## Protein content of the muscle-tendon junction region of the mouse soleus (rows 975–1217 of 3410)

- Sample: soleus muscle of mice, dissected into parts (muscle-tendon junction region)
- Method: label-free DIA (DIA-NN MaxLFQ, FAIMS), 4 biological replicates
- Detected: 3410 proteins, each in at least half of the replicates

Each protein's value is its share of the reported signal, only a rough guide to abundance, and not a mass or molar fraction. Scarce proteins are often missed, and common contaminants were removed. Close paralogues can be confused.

rank	gene_name	name	abundance (ppm)
975	Eif3d	Eukaryotic translation initiation factor 3 subunit D	69
976	Sncg	Gamma-synuclein	69
977	Psma5	Proteasome subunit alpha type-5	69
978	Eif3i	Eukaryotic translation initiation factor 3 subunit I	69
979	Ssb	Lupus La protein homolog	69
980	Uggt1	UDP-glucose:glycoprotein glucosyltransferase 1	68
981	Akr1e2	1,5-anhydro-D-fructose reductase	68
982	Tsfm	Elongation factor Ts, mitochondrial	68
983	Tpm4	Tropomyosin alpha-4 chain	68
984	Rtn4ip1	NAD(P)H oxidoreductase RTN4IP1, mitochondrial	68
985	Sh3glb1	Endophilin-B1	68
986	Bckdha	2-oxoisovalerate dehydrogenase subunit alpha, mitochondrial	68
987	Thbs1	Thrombospondin-1	68
988	Lamp2	Lysosome-associated membrane glycoprotein 2	68
989	Surf4	Surfeit locus protein 4	68
990	Txnrd1	Thioredoxin reductase 1, cytoplasmic	68
991	Cobl	Protein cordon-bleu	68
992	Txndc5	Thioredoxin domain-containing protein 5	67
993	Maob	Amine oxidase [flavin-containing] B	67
994	Cyb5a	Cytochrome b5	67
995	Gclc	Glutamate--cysteine ligase catalytic subunit	67
996	Vps13c	Intermembrane lipid transfer protein VPS13C	67
997	Aco1	Cytoplasmic aconitate hydratase	67
998	Impa1	Inositol monophosphatase 1	67
999	Eif3c	Eukaryotic translation initiation factor 3 subunit C	67
1000	Psmd2	26S proteasome non-ATPase regulatory subunit 2	67
1001	Eif3l	Eukaryotic translation initiation factor 3 subunit L	66
1002	Palm	Paralemmin-1	66
1003	Letm1	Mitochondrial proton/calcium exchanger protein	66
1004	Rpl10a	Large ribosomal subunit protein uL1	66
1005	Ube2b	Ubiquitin-conjugating enzyme E2 B	66
1006	Hdhd2	Haloacid dehalogenase-like hydrolase domain-containing protein 2	66
1007	Ndufs7	NADH dehydrogenase [ubiquinone] iron-sulfur protein 7, mitochondrial	65
1008	Nfs1	Cysteine desulfurase	65
1009	Sgcb	Beta-sarcoglycan	65
1010	Tns3	Tensin-3	65
1011	S100a13	Protein S100-A13	65
1012	Fahd1	Oxaloacetate tautomerase FAHD1, mitochondrial	65
1013	Parvb	Beta-parvin	65
1014	Hmgcl	Hydroxymethylglutaryl-CoA lyase, mitochondrial	65
1015	Rps6	Small ribosomal subunit protein eS6	65
1016	Lars1	Leucine--tRNA ligase, cytoplasmic	65
1017	Kng1	Kininogen-1	65
1018	Dnaja2	DnaJ homolog subfamily A member 2	65
1019	Gmpr	GMP reductase 1	65
1020	Dnajc19	Mitochondrial import inner membrane translocase subunit TIM14	64
1021	Abcf2	ATP-binding cassette sub-family F member 2	64
1022	Napa	Alpha-soluble NSF attachment protein	64
1023	Mtarc2	Mitochondrial amidoxime reducing component 2	64
1024	Cab39l	Calcium-binding protein 39-like	64
1025	Mrpl44	Large ribosomal subunit protein mL44	64
1026	Cirbp	Cold-inducible RNA-binding protein	64
1027	Septin7	Septin-7	64
1028	Stx12	Syntaxin-12	64
1029	Lancl2	LanC-like protein 2	64
1030	Mbnl2/Mbnl1	Muscleblind-like protein 2	64
1031	Gng11	Guanine nucleotide-binding protein G(I)/G(S)/G(O) subunit gamma-11	64
1032	Slirp	SRA stem-loop-interacting RNA-binding protein, mitochondrial	63
1033	Cnn3	Calponin-3	63
1034	Msra	Mitochondrial peptide methionine sulfoxide reductase	63
1035	Psmc6	26S proteasome regulatory subunit 10B	63
1036	Lta4h	Leukotriene A-4 hydrolase	63
1037	Ilf2	Interleukin enhancer-binding factor 2	63
1038	Ccdc47	PAT complex subunit CCDC47	63
1039	Atad3a	ATPase family AAA domain-containing protein 3A	63
1040	Pacsin2	Protein kinase C and casein kinase substrate in neurons protein 2	62
1041	Ighm	Immunoglobulin heavy constant mu	62
1042	Hint2	Adenosine 5'-monophosphoramidase HINT2	62
1043	Pkia	cAMP-dependent protein kinase inhibitor alpha	62
1044	Psmb4	Proteasome subunit beta type-4	62
1045	Capns1	Calpain small subunit 1	62
1046	Mccc1	Methylcrotonoyl-CoA carboxylase subunit alpha, mitochondrial	62
1047	Pcmtd1	Protein-L-isoaspartate O-methyltransferase domain-containing protein 1	62
1048	Apmap	Adipocyte plasma membrane-associated protein	62
1049	Cenpv	Centromere protein V	61
1050	P01864	Ig gamma-2A chain C region secreted form	61
1051	Strap	Serine-threonine kinase receptor-associated protein	61
1052	Cse1l	Exportin-2	61
1053	Acad10	Acyl-CoA dehydrogenase family member 10	61
1054	Rars1	Arginine--tRNA ligase, cytoplasmic	61
1055	Rps17	Small ribosomal subunit protein eS17	61
1056	Lman2	Vesicular integral-membrane protein VIP36	61
1057	Grb2	Growth factor receptor-bound protein 2	61
1058	Cops5	COP9 signalosome complex subunit 5	61
1059	Rps8	Small ribosomal subunit protein eS8	61
1060	Rab35	Ras-related protein Rab-35	61
1061	Clpb	Mitochondrial disaggregase	60
1062	Rheb	GTP-binding protein Rheb	60
1063	Dmac2l	ATP synthase subunit s, mitochondrial	60
1064	Psmd7	26S proteasome non-ATPase regulatory subunit 7	60
1065	Pgm5	Phosphoglucomutase-like protein 5	60
1066	RTRAF	RNA transcription, translation and transport factor protein	60
1067	Cotl1	Coactosin-like protein	60
1068	Api5	Apoptosis inhibitor 5	60
1069	Gnb2	Guanine nucleotide-binding protein G(I)/G(S)/G(T) subunit beta-2	60
1070	Mtx2	Metaxin-2	60
1071	Sfpq	Splicing factor, proline- and glutamine-rich	60
1072	Pbxip1	Pre-B-cell leukemia transcription factor-interacting protein 1	60
1073	Ssbp1	Single-stranded DNA-binding protein, mitochondrial	60
1074	Gstt1	Glutathione S-transferase theta-1	59
1075	Add3	Gamma-adducin	59
1076	Ccdc25	Coiled-coil domain-containing protein 25	59
1077	Nom1	Nucleolar MIF4G domain-containing protein 1	59
1078	Mix23	Protein MIX23	59
1079	Coa7	Cytochrome c oxidase assembly factor 7	59
1080	Blvrb	Flavin reductase (NADPH)	59
1081	Mapre3	Microtubule-associated protein RP/EB family member 3	59
1082	Smtnl2	Smoothelin-like protein 2	59
1083	Cd200	OX-2 membrane glycoprotein	59
1084	Cast	Calpastatin	59
1085	Vbp1	Prefoldin subunit 3	58
1086	Snd1	Staphylococcal nuclease domain-containing protein 1	58
1087	Spag9	C-Jun-amino-terminal kinase-interacting protein 4	58
1088	Dpysl3	Dihydropyrimidinase-related protein 3	58
1089	Txndc12	Thioredoxin domain-containing protein 12	58
1090	Snx5	Sorting nexin-5	58
1091	Gstm5	Glutathione S-transferase Mu 5	58
1092	Col3a1	Collagen alpha-1(III) chain	58
1093	Amacr	Alpha-methylacyl-CoA racemase	58
1094	Picalm	Phosphatidylinositol-binding clathrin assembly protein	57
1095	Mrps22	Small ribosomal subunit protein mS22	57
1096	Kyat1	Kynurenine--oxoglutarate transaminase 1	57
1097	Pdpr	Pyruvate dehydrogenase phosphatase regulatory subunit, mitochondrial	57
1098	Gpd1l	Glycerol-3-phosphate dehydrogenase 1-like protein	57
1099	Snx12	Sorting nexin-12	57
1100	Gstm7	Glutathione S-transferase Mu 7	57
1101	Afdn	Afadin	57
1102	Hk1	Hexokinase-1	57
1103	Uba3	NEDD8-activating enzyme E1 catalytic subunit	57
1104	Spart	Spartin	57
1105	Prep	Prolyl endopeptidase	57
1106	Anpep	Aminopeptidase N	56
1107	Usp47	Ubiquitin carboxyl-terminal hydrolase 47	56
1108	Pdk4	[Pyruvate dehydrogenase (acetyl-transferring)] kinase isozyme 4, mitochondrial	56
1109	Nploc4	Nuclear protein localization protein 4 homolog	56
1110	Pfdn6	Prefoldin subunit 6	56
1111	Pygb	Glycogen phosphorylase, brain form	56
1112	Rpl28	Large ribosomal subunit protein eL28	56
1113	Eif3e	Eukaryotic translation initiation factor 3 subunit E	56
1114	Rps15a	Small ribosomal subunit protein uS8	56
1115	Pfdn2	Prefoldin subunit 2	56
1116	Kyat3	Kynurenine--oxoglutarate transaminase 3	56
1117	Mycbp	c-Myc-binding protein	56
1118	Psme2	Proteasome activator complex subunit 2	55
1119	Ndufaf4	NADH dehydrogenase [ubiquinone] 1 alpha subcomplex assembly factor 4	55
1120	Diaph1	Protein diaphanous homolog 1	55
1121	Dnajb11	DnaJ homolog subfamily B member 11	55
1122	Ndufb6	NADH dehydrogenase [ubiquinone] 1 beta subcomplex subunit 6	55
1123	Shmt2	Serine hydroxymethyltransferase, mitochondrial	55
1124	Mpi	Mannose-6-phosphate isomerase	55
1125	Akr1a1	Aldo-keto reductase family 1 member A1	55
1126	Denr	Density-regulated protein	55
1127	Serpina1a/Serpina1c	Alpha-1-antitrypsin 1-1	54
1128	Prkar1a	cAMP-dependent protein kinase type I-alpha regulatory subunit	54
1129	Coa3	Cytochrome c oxidase assembly factor 3 homolog, mitochondrial	54
1130	Nmnat3	Nicotinamide/nicotinic acid mononucleotide adenylyltransferase 3	54
1131	Asph	Aspartyl/asparaginyl beta-hydroxylase	54
1132	Plin3	Perilipin-3	54
1133	Spr	Sepiapterin reductase	54
1134	Nono	Non-POU domain-containing octamer-binding protein	54
1135	Phyhd1	Phytanoyl-CoA dioxygenase domain-containing protein 1	54
1136	Aars1	Alanine--tRNA ligase, cytoplasmic	53
1137	Thrap3	Thyroid hormone receptor-associated protein 3	53
1138	P03987	Ig gamma-3 chain C region	53
1139	Nenf	Neudesin	53
1140	Mapk3	Mitogen-activated protein kinase 3	53
1141	Lrrc20	Leucine-rich repeat-containing protein 20	53
1142	Rbbp4	Histone-binding protein RBBP4	53
1143	Map1lc3a	Microtubule-associated protein 1 light chain 3 alpha	53
1144	Nudt16	U8 snoRNA-decapping enzyme	53
1145	Plpbp	Pyridoxal phosphate homeostasis protein	53
1146	Aldh9a1	4-trimethylaminobutyraldehyde dehydrogenase	53
1147	Elavl1	ELAV-like protein 1	53
1148	Acss1	Acetyl-coenzyme A synthetase 2-like, mitochondrial	53
1149	Upf1	Regulator of nonsense transcripts 1	53
1150	Cd34	Hematopoietic progenitor cell antigen CD34	53
1151	Sco1	Protein SCO1 homolog, mitochondrial	53
1152	Dysf	Dysferlin	53
1153	Lpp	Lipoma-preferred partner homolog	53
1154	Pfdn1	Prefoldin subunit 1	52
1155	Mat2a	S-adenosylmethionine synthase isoform type-2	52
1156	Pmm2	Phosphomannomutase 2	52
1157	Fndc3b	Fibronectin type III domain-containing protein 3B	52
1158	Sugt1	Protein SGT1 homolog	52
1159	Homer1	Homer protein homolog 1	52
1160	Chmp3	Charged multivesicular body protein 3	52
1161	Tmem126a	Transmembrane protein 126A	52
1162	S100a10	Protein S100-A10	52
1163	Nmt1	Glycylpeptide N-tetradecanoyltransferase 1	52
1164	Slc44a2	Choline transporter-like protein 2	52
1165	Nt5e	5'-nucleotidase	52
1166	Ciapin1	Anamorsin	52
1167	Sorbs1	Sorbin and SH3 domain-containing protein 1	52
1168	Pcbp2	Poly(rC)-binding protein 2	52
1169	Tpp2	Tripeptidyl-peptidase 2	52
1170	Ppp2cb/Ppp2ca	Serine/threonine-protein phosphatase 2A catalytic subunit beta isoform	52
1171	Nqo2	Ribosyldihydronicotinamide dehydrogenase [quinone]	51
1172	Ddah2	Putative hydrolase DDAH2	51
1173	Gmps	GMP synthase [glutamine-hydrolyzing]	51
1174	Syt1	Synaptotagmin-1	51
1175	Aoc3	Amine oxidase [copper-containing] 3	51
1176	Copb1	Coatomer subunit beta	51
1177	Mtdh	Protein LYRIC	51
1178	Vtn	Vitronectin	51
1179	Hmbs	Porphobilinogen deaminase	51
1180	Lrpap1	Alpha-2-macroglobulin receptor-associated protein	51
1181	Vwa5a	von Willebrand factor A domain-containing protein 5A	51
1182	Emc7	Endoplasmic reticulum membrane protein complex subunit 7	51
1183	Sae1	SUMO-activating enzyme subunit 1	50
1184	Mrpl3	Large ribosomal subunit protein uL3m	50
1185	Cnn1	Calponin-1	50
1186	Nucb1	Nucleobindin-1	50
1187	Ube2v2	Ubiquitin-conjugating enzyme E2 variant 2	50
1188	Pcna	Proliferating cell nuclear antigen	50
1189	Mrpl21	Large ribosomal subunit protein bL21m	50
1190	Atp6v1a	V-type proton ATPase catalytic subunit A	50
1191	Ralb	Ras-related protein Ral-B	50
1192	U2surp	U2 snRNP-associated SURP motif-containing protein	50
1193	Serpinb1a	Leukocyte elastase inhibitor A	50
1194	Dnaja3	DnaJ homolog subfamily A member 3, mitochondrial	50
1195	Eea1	Early endosome antigen 1	50
1196	Fah	Fumarylacetoacetase	50
1197	Ctnna1	Catenin alpha-1	50
1198	Myoz3	Myozenin-3	50
1199	Tnc	Tenascin	50
1200	Fetub	Fetuin-B	50
1201	Rab18	Ras-related protein Rab-18	50
1202	Hmgn2	Non-histone chromosomal protein HMG-17	50
1203	Unc45b	Protein unc-45 homolog B	50
1204	Afg1l	AFG1-like ATPase	50
1205	Acsf2	Medium-chain acyl-CoA ligase ACSF2, mitochondrial	50
1206	Rap2c	Ras-related protein Rap-2c	50
1207	Fmo1	Flavin-containing monooxygenase 1	50
1208	Bzw1	eIF5-mimic protein 2	50
1209	Micu2	Calcium uptake protein 2, mitochondrial	49
1210	Kars1	Lysine--tRNA ligase	49
1211	Aldh3a2	Aldehyde dehydrogenase family 3 member A2	49
1212	Msrb3	Methionine-R-sulfoxide reductase B3, mitochondrial	49
1213	Ndufaf1	Complex I intermediate-associated protein 30, mitochondrial	49
1214	Coro1c	Coronin-1C	49
1215	Eml1	Echinoderm microtubule-associated protein-like 1	49
1216	Lyn	Tyrosine-protein kinase Lyn	49
1217	Surf6	Surfeit locus protein 6	49